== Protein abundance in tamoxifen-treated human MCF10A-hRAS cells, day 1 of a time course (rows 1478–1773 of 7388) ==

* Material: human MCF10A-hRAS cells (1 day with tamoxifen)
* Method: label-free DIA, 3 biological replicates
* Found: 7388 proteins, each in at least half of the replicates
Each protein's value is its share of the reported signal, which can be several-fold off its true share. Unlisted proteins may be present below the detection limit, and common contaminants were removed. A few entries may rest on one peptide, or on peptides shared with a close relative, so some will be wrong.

symbol,accession,description,share (ppm)
PRPF40A,O75400,Pre-mRNA-processing factor 40 homolog A,73
BAIAP2L1,Q9UHR4,BAR/IMD domain-containing adapter protein 2-like 1,73
EPS15,P42566,Epidermal growth factor receptor substrate 15,73
ELMO3,Q96BJ8,Engulfment and cell motility protein 3,73
STUB1,Q9UNE7,E3 ubiquitin-protein ligase CHIP,73
GDI1,P31150,Rab GDP dissociation inhibitor alpha,73
SGTA,O43765,Small glutamine-rich tetratricopeptide repeat-containing protein alpha,73
UBE2M,P61081,NEDD8-conjugating enzyme Ubc12,73
NDUFB9,Q9Y6M9,NADH dehydrogenase [ubiquinone] 1 beta subcomplex subunit 9,73
DDX24,Q9GZR7,ATP-dependent RNA helicase DDX24,72
PRRC1,Q96M27,Protein PRRC1,72
RAB3GAP2,Q9H2M9,Rab3 GTPase-activating protein non-catalytic subunit,72
RBM28,Q9NW13,RNA-binding protein 28,72
PTCD3,Q96EY7,Small ribosomal subunit protein mS39,72
AK3,Q9UIJ7,"GTP:AMP phosphotransferase AK3, mitochondrial",72
PPP1CB,P62140,Serine/threonine-protein phosphatase PP1-beta catalytic subunit,72
UGDH,O60701,UDP-glucose 6-dehydrogenase,72
SRPRB,Q9Y5M8,Signal recognition particle receptor subunit beta,72
RAB43,Q86YS6,Ras-related protein Rab-43,72
GPS1,Q13098,COP9 signalosome complex subunit 1,72
WDR77,Q9BQA1,Methylosome protein WDR77,72
DDX47,Q9H0S4,Probable ATP-dependent RNA helicase DDX47,72
ACTL6A,O96019,Actin-like protein 6A,72
ACOX1,Q15067,Peroxisomal acyl-coenzyme A oxidase 1,72
MRPS34,P82930,Small ribosomal subunit protein mS34,72
PDCL3,Q9H2J4,Phosducin-like protein 3,72
SUMF2,Q8NBJ7,Inactive C-alpha-formylglycine-generating enzyme 2,72
SQSTM1,Q13501,Sequestosome-1,72
STOM,P27105,Stomatin,71
UTP20,O75691,Small subunit processome component 20 homolog,71
EXOC4,Q96A65,Exocyst complex component 4,71
EIF2B2,P49770,Translation initiation factor eIF2B subunit beta,71
SMU1,Q2TAY7,WD40 repeat-containing protein SMU1,71
RBBP4,Q09028,Histone-binding protein RBBP4,71
RPA1,P27694,Replication protein A 70 kDa DNA-binding subunit,71
HNRNPDL,O14979,Heterogeneous nuclear ribonucleoprotein D-like,71
SLC25A1,P53007,"Tricarboxylate transport protein, mitochondrial",71
SMC1A,Q14683,Structural maintenance of chromosomes protein 1A,71
SPCS2,Q15005,Signal peptidase complex subunit 2,71
DHX29,Q7Z478,ATP-dependent RNA helicase DHX29,71
SH3BGRL,O75368,Adapter SH3BGRL,71
ANP32A,P39687,Acidic leucine-rich nuclear phosphoprotein 32 family member A,71
HSPA2,P54652,Heat shock-related 70 kDa protein 2,71
CUL1,Q13616,Cullin-1,71
NAE1,Q13564,NEDD8-activating enzyme E1 regulatory subunit,71
NDUFA4,O00483,Cytochrome c oxidase subunit NDUFA4,71
PAPSS1,O43252,Bifunctional 3'-phosphoadenosine 5'-phosphosulfate synthase 1,71
AACS,Q86V21,Acetoacetyl-CoA synthetase,71
PLPBP,O94903,Pyridoxal phosphate homeostasis protein,71
GNPDA1,P46926,Glucosamine-6-phosphate deaminase 1,70
NOLC1,A0A0A0MRM9,Nucleolar and coiled-body phosphoprotein 1,70
CDK1,P06493,Cyclin-dependent kinase 1,70
CRKL,P46109,Crk-like protein,70
SDF4,Q9BRK5,45 kDa calcium-binding protein,70
SNX5,Q9Y5X3,Sorting nexin-5,70
PRPF6,O94906,Pre-mRNA-processing factor 6,70
ATXN2,A0A2R8Y5A6,Ataxin-2,70
NUP155,O75694,Nuclear pore complex protein Nup155,70
CCAR1,Q8IX12,Cell division cycle and apoptosis regulator protein 1,70
HDAC2,Q92769,Histone deacetylase 2,70
SEC61A1,P61619,Protein transport protein Sec61 subunit alpha isoform 1,70
CHERP,Q8IWX8,Calcium homeostasis endoplasmic reticulum protein,70
ZPR1,O75312,Zinc finger protein ZPR1,70
VPS4A,Q9UN37,Vacuolar protein sorting-associated protein 4A,69
F3,P13726,Tissue factor,69
ZMPSTE24,O75844,CAAX prenyl protease 1 homolog,69
ILK,Q13418,Scaffold protein ILK,69
C3,P01024,Complement C3,69
MRPS23,Q9Y3D9,Small ribosomal subunit protein mS23,69
PTPA,Q15257,Serine/threonine-protein phosphatase 2A activator,69
MMP14,P50281,Matrix metalloproteinase-14,69
ADK,P55263,Adenosine kinase,69
UBLCP1,Q8WVY7,Ubiquitin-like domain-containing CTD phosphatase 1,69
VWA8,A3KMH1,von Willebrand factor A domain-containing protein 8,69
BICD2,Q8TD16,Protein bicaudal D homolog 2,68
LSR,Q86X29,Lipolysis-stimulated lipoprotein receptor,68
NUP210,Q8TEM1,Nuclear pore membrane glycoprotein 210,68
MLEC,Q14165,Malectin,68
UBE2D2,P62837,Ubiquitin-conjugating enzyme E2 D2,68
SPR,P35270,Sepiapterin reductase,68
KIF13B,Q9NQT8,Kinesin-like protein KIF13B,68
GOLGA4,Q13439,Golgin subfamily A member 4,68
DDX23,Q9BUQ8,Probable ATP-dependent RNA helicase DDX23,68
TNC,P24821,Tenascin,68
ARL8A,Q96BM9,ADP-ribosylation factor-like protein 8A,68
GGCT,O75223,Gamma-glutamylcyclotransferase,68
STAM,Q92783,Signal transducing adapter molecule 1,68
RBM12,Q9NTZ6,RNA-binding protein 12,68
PDCD10,Q9BUL8,Programmed cell death protein 10,68
IGF2BP2,Q9Y6M1,Insulin-like growth factor 2 mRNA-binding protein 2,67
ACAD9,Q9H845,"Complex I assembly factor ACAD9, mitochondrial",67
CNN2,Q99439,Calponin-2,67
NUFIP2,Q7Z417,FMR1-interacting protein NUFIP2,67
EARS2,Q5JPH6,"Nondiscriminating glutamyl-tRNA synthetase EARS2, mitochondrial",67
GOLGA3,Q08378,Golgin subfamily A member 3,67
PSAP,P07602,Prosaposin,67
DNTTIP2,Q5QJE6,Deoxynucleotidyltransferase terminal-interacting protein 2,67
ARHGEF7,B1ALK7,Rho guanine nucleotide exchange factor 7,67
NOP16,Q9Y3C1,Nucleolar protein 16,67
PALM2AKAP2,Q9Y2D5,PALM2-AKAP2 fusion protein,67
ARHGEF2,Q92974,Rho guanine nucleotide exchange factor 2,66
FAR1,Q8WVX9,Fatty acyl-CoA reductase 1,66
RPS27,P42677,Small ribosomal subunit protein eS27,66
IRF2BPL,Q9H1B7,Probable E3 ubiquitin-protein ligase IRF2BPL,66
GNAI3,P08754,Guanine nucleotide-binding protein G(i) subunit alpha-3,66
NEBL,O76041,Nebulette,66
NOSIP,Q9Y314,Nitric oxide synthase-interacting protein,66
COPS5,Q92905,COP9 signalosome complex subunit 5,66
ZC3H11A,O75152,Zinc finger CCCH domain-containing protein 11A,66
NCAPD2,Q15021,Condensin complex subunit 1,66
CPSF1,Q10570,Cleavage and polyadenylation specificity factor subunit 1,66
MRPS35,P82673,Small ribosomal subunit protein mS35,66
MRPL39,Q9NYK5,Large ribosomal subunit protein mL39,66
NAPRT,Q6XQN6,Nicotinate phosphoribosyltransferase,65
TNPO2,O14787,Transportin-2,65
MRPL24,Q96A35,Large ribosomal subunit protein uL24m,65
VPS13C,Q709C8,Intermembrane lipid transfer protein VPS13C,65
PPP4R1,Q8TF05,Serine/threonine-protein phosphatase 4 regulatory subunit 1,65
MRPL13,Q9BYD1,Large ribosomal subunit protein uL13m,65
BMS1,Q14692,Ribosome biogenesis protein BMS1 homolog,65
CCDC47,Q96A33,PAT complex subunit CCDC47,65
SON,P18583,Protein SON,65
MTPN,P58546,Myotrophin,65
DNAJB11,Q9UBS4,DnaJ homolog subfamily B member 11,65
LAMTOR1,Q6IAA8,Ragulator complex protein LAMTOR1,65
GNA11,P29992,Guanine nucleotide-binding protein subunit alpha-11,65
SRSF6,Q13247,Serine/arginine-rich splicing factor 6,65
EPS8L1,Q8TE68,Epidermal growth factor receptor kinase substrate 8-like protein 1,65
UFM1,P61960,Ubiquitin-fold modifier 1,65
MSH2,P43246,DNA mismatch repair protein Msh2,65
BLVRA,P53004,Biliverdin reductase A,65
TGFBI,Q15582,Transforming growth factor-beta-induced protein ig-h3,64
AIP,O00170,AH receptor-interacting protein,64
CEP170,Q5SW79,Centrosomal protein of 170 kDa,64
TLN2,Q9Y4G6,Talin-2,64
LARP4B,Q92615,La-related protein 4B,64
EBP,Q15125,"3-beta-hydroxysteroid-Delta(8),Delta(7)-isomerase",64
P4HA2,O15460,Prolyl 4-hydroxylase subunit alpha-2,64
ATOX1,O00244,Copper transport protein ATOX1,64
IMUP,Q9GZP8,Immortalization up-regulated protein,64
TUBGCP2,Q9BSJ2,Gamma-tubulin complex component 2,64
COPS3,Q9UNS2,COP9 signalosome complex subunit 3,64
PARP4,Q9UKK3,Protein mono-ADP-ribosyltransferase PARP4,64
SRSF10,O75494,Serine/arginine-rich splicing factor 10,64
FBXW5,Q969U6,F-box/WD repeat-containing protein 5,64
TPX2,Q9ULW0,Targeting protein for Xklp2,64
SPATS2,Q86XZ4,Spermatogenesis-associated serine-rich protein 2,64
SLC16A3,O15427,Monocarboxylate transporter 4,64
ERMP1,Q7Z2K6,Endoplasmic reticulum metallopeptidase 1,64
KPNA6,O60684,Importin subunit alpha-7,63
UFL1,O94874,E3 UFM1-protein ligase 1,63
CNPY2,Q9Y2B0,Protein canopy homolog 2,63
DHCR7,Q9UBM7,7-dehydrocholesterol reductase,63
NAA10,P41227,N-alpha-acetyltransferase 10,63
LYPLA2,O95372,Acyl-protein thioesterase 2,63
FKBP9,O95302,Peptidyl-prolyl cis-trans isomerase FKBP9,63
RPRD1A,Q96P16,Regulation of nuclear pre-mRNA domain-containing protein 1A,63
IMPA1,P29218,Inositol monophosphatase 1,63
UQCR10,Q9UDW1,Cytochrome b-c1 complex subunit 9,63
SEC63,Q9UGP8,Translocation protein SEC63 homolog,63
AKAP13,Q12802,A-kinase anchor protein 13,63
EML2,O95834,Echinoderm microtubule-associated protein-like 2,63
MYG1,Q9HB07,MYG1 exonuclease,63
PTGES,O14684,Prostaglandin E synthase,63
KPNA3,O00505,Importin subunit alpha-4,63
GRWD1,Q9BQ67,Glutamate-rich WD repeat-containing protein 1,63
GNB1,P62873,Guanine nucleotide-binding protein G(I)/G(S)/G(T) subunit beta-1,63
ELAC2,Q9BQ52,Zinc phosphodiesterase ELAC protein 2,63
ALPP,P05187,"Alkaline phosphatase, placental type",63
CUL2,Q13617,Cullin-2,62
RPL7L1,Q6DKI1,Ribosomal protein uL30-like,62
WDR44,Q5JSH3,WD repeat-containing protein 44,62
WDR12,Q9GZL7,Ribosome biogenesis protein WDR12,62
RRP1,P56182,Ribosomal RNA processing protein 1 homolog A,62
TRMT6,Q9UJA5,tRNA (adenine(58)-N(1))-methyltransferase non-catalytic subunit TRM6,62
EIF1AX,P47813,"Eukaryotic translation initiation factor 1A, X-chromosomal",62
AGL,P35573,Glycogen debranching enzyme,62
SEC24A,O95486,Protein transport protein Sec24A,62
PITHD1,Q9GZP4,PITH domain-containing protein 1,62
EDF1,O60869,Endothelial differentiation-related factor 1,62
SOD2,P04179,"Superoxide dismutase [Mn], mitochondrial",62
MTHFD2,P13995,"Bifunctional methylenetetrahydrofolate dehydrogenase/cyclohydrolase, mitochondrial",62
ANGPTL4,Q9BY76,Angiopoietin-related protein 4,62
UTP14A,Q9BVJ6,U3 small nucleolar RNA-associated protein 14 homolog A,62
CDC73,Q6P1J9,Parafibromin,62
TMEM109,Q9BVC6,Voltage-gated monoatomic cation channel TMEM109,62
SLC12A4,Q9UP95,Solute carrier family 12 member 4,62
BCAT2,O15382,"Branched-chain-amino-acid aminotransferase, mitochondrial",62
PICALM,Q13492,Phosphatidylinositol-binding clathrin assembly protein,61
ATP13A1,Q9HD20,Endoplasmic reticulum transmembrane helix translocase,61
CDC42BPB,Q9Y5S2,Serine/threonine-protein kinase MRCK beta,61
NUP153,P49790,Nuclear pore complex protein Nup153,61
SKIC2,Q15477,Superkiller complex protein 2,61
NIFK,Q9BYG3,MKI67 FHA domain-interacting nucleolar phosphoprotein,61
MRPS9,P82933,Small ribosomal subunit protein uS9m,61
RAB21,Q9UL25,Ras-related protein Rab-21,61
TECR,Q9NZ01,Very-long-chain enoyl-CoA reductase,61
ADI1,Q9BV57,Acireductone dioxygenase,61
TRRAP,H0Y4W2,Transformation/transcription domain-associated protein,61
SAFB,Q15424,Scaffold attachment factor B1,61
SCML2,Q9UQR0,Sex comb on midleg-like protein 2,60
ALDH3A1,P30838,"Aldehyde dehydrogenase, dimeric NADP-preferring",60
TM9SF4,Q92544,Transmembrane 9 superfamily member 4,60
HSBP1,O75506,Heat shock factor-binding protein 1,60
PUM3,Q15397,Pumilio homolog 3,60
ARFGEF1,Q9Y6D6,Brefeldin A-inhibited guanine nucleotide-exchange protein 1,60
CLPP,Q16740,"ATP-dependent Clp protease proteolytic subunit, mitochondrial",60
COPG2,Q9UBF2,Coatomer subunit gamma-2,60
MRPL4,Q9BYD3,Large ribosomal subunit protein uL4m,60
PPP1R14B,Q96C90,Protein phosphatase 1 regulatory subunit 14B,60
GSTT2B,P0CG30,Glutathione S-transferase theta-2B,60
PGK2,P07205,Phosphoglycerate kinase 2,60
ABCF3,Q9NUQ8,ATP-binding cassette sub-family F member 3,60
TUBG1,P23258,Tubulin gamma-1 chain,60
PGRMC1,O00264,Membrane-associated progesterone receptor component 1,60
ATP6V1F,Q16864,V-type proton ATPase subunit F,60
CMAS,Q8NFW8,N-acylneuraminate cytidylyltransferase,60
VBP1,P61758,Prefoldin subunit 3,60
NDUFA10,O95299,"NADH dehydrogenase [ubiquinone] 1 alpha subcomplex subunit 10, mitochondrial",60
PPP1R12A,O14974,Protein phosphatase 1 regulatory subunit 12A,60
TCEA1,P23193,Transcription elongation factor A protein 1,59
COASY,Q13057,Bifunctional coenzyme A synthase,59
CSK,P41240,Tyrosine-protein kinase CSK,59
DHX38,Q92620,Pre-mRNA-splicing factor ATP-dependent RNA helicase PRP16,59
THBS1,P07996,Thrombospondin-1,59
TPD52L1,Q16890,Tumor protein D53,59
CUL3,Q13618,Cullin-3,59
TYMP,P19971,Thymidine phosphorylase,59
AASDHPPT,Q9NRN7,L-aminoadipate-semialdehyde dehydrogenase-phosphopantetheinyl transferase,59
BAZ1B,Q9UIG0,Tyrosine-protein kinase BAZ1B,59
MRPL17,Q9NRX2,Large ribosomal subunit protein bL17m,59
TIMM50,Q3ZCQ8,Mitochondrial import inner membrane translocase subunit TIM50,59
ARL3,P36405,ADP-ribosylation factor-like protein 3,59
YKT6,O15498,Synaptobrevin homolog YKT6,58
NUP107,P57740,Nuclear pore complex protein Nup107,58
PUS7,Q96PZ0,Pseudouridylate synthase 7 homolog,58
PDLIM2,Q96JY6,PDZ and LIM domain protein 2,58
CASP8,Q14790,Caspase-8,58
ERGIC1,Q969X5,Endoplasmic reticulum-Golgi intermediate compartment protein 1,58
TBL3,Q12788,Transducin beta-like protein 3,58
CCNB1,P14635,G2/mitotic-specific cyclin-B1,58
NCBP1,Q09161,Nuclear cap-binding protein subunit 1,58
SART3,Q15020,"Spliceosome associated factor 3, U4/U6 recycling protein",58
NDUFA12,Q9UI09,NADH dehydrogenase [ubiquinone] 1 alpha subcomplex subunit 12,58
TXLNA,P40222,Alpha-taxilin,58
MAGOHB,Q96A72,Protein mago nashi homolog 2,58
PALLD,Q8WX93,Palladin,58
PRRC2A,P48634,Protein PRRC2A,58
DNPEP,Q9ULA0,Aspartyl aminopeptidase,58
EFHD1,Q9BUP0,EF-hand domain-containing protein D1,58
ARFGAP2,Q8N6H7,ADP-ribosylation factor GTPase-activating protein 2,57
SBNO1,A3KN83,Protein strawberry notch homolog 1,57
INPPL1,O15357,"Phosphatidylinositol 3,4,5-trisphosphate 5-phosphatase 2",57
ASAH1,Q13510,Acid ceramidase,57
MIPEP,Q99797,Mitochondrial intermediate peptidase,57
MRPL47,Q9HD33,Large ribosomal subunit protein uL29m,57
CPSF6,Q16630,Cleavage and polyadenylation specificity factor subunit 6,57
TOR1AIP1,Q5JTV8,Torsin-1A-interacting protein 1,57
MRPS2,Q9Y399,Small ribosomal subunit protein uS2m,57
TMCO1,Q9UM00,Calcium load-activated calcium channel,57
NDUFS8,O00217,"NADH dehydrogenase [ubiquinone] iron-sulfur protein 8, mitochondrial",57
ADRM1,Q16186,Proteasomal ubiquitin receptor ADRM1,57
TIGAR,Q9NQ88,"Fructose-2,6-bisphosphatase TIGAR",57
MAPK14,Q16539,Mitogen-activated protein kinase 14,57
DPH2,Q9BQC3,2-(3-amino-3-carboxypropyl)histidine synthase subunit 2,57
YARS2,Q9Y2Z4,"Tyrosine--tRNA ligase, mitochondrial",57
EIF2B3,Q9NR50,Translation initiation factor eIF2B subunit gamma,57
FN3KRP,Q9HA64,Ketosamine-3-kinase,57
CARM1,Q86X55,Histone-arginine methyltransferase CARM1,57
HDGFL2,Q7Z4V5,Hepatoma-derived growth factor-related protein 2,57
PCYOX1,Q9UHG3,Prenylcysteine oxidase 1,57
SH3GLB2,Q9NR46,Endophilin-B2,57
DPM1,O60762,Dolichol-phosphate mannosyltransferase subunit 1,57
SYAP1,Q96A49,Synapse-associated protein 1,57
ABRACL,Q9P1F3,Costars family protein ABRACL,57
DHCR24,Q15392,Delta(24)-sterol reductase,56
AGK,Q53H12,"Acylglycerol kinase, mitochondrial",56
YTHDF2,Q9Y5A9,YTH domain-containing family protein 2,56
SEC23A,Q15436,Protein transport protein Sec23A,56
PTPN12,Q05209,Tyrosine-protein phosphatase non-receptor type 12,56
COMMD8,Q9NX08,COMM domain-containing protein 8,56
NAA50,Q9GZZ1,N-alpha-acetyltransferase 50,56
DNAJC8,O75937,DnaJ homolog subfamily C member 8,56
FHOD1,Q9Y613,FH1/FH2 domain-containing protein 1,56
HOOK3,Q86VS8,Protein Hook homolog 3,56
CPOX,P36551,"Oxygen-dependent coproporphyrinogen-III oxidase, mitochondrial",56
MANF,P55145,Mesencephalic astrocyte-derived neurotrophic factor,56
ITPA,Q9BY32,Inosine triphosphate pyrophosphatase,56
TBRG4,Q969Z0,FAST kinase domain-containing protein 4,56
ATP6V1G1,O75348,V-type proton ATPase subunit G 1,56
FLOT2,Q14254,Flotillin-2,56
NOC2L,Q9Y3T9,Nucleolar complex protein 2 homolog,55
RAD23A,P54725,UV excision repair protein RAD23 homolog A,55
TFAM,Q00059,"Transcription factor A, mitochondrial",55
ALDH5A1,P51649,"Succinate-semialdehyde dehydrogenase, mitochondrial",55
RHOT2,Q8IXI1,Mitochondrial Rho GTPase 2,55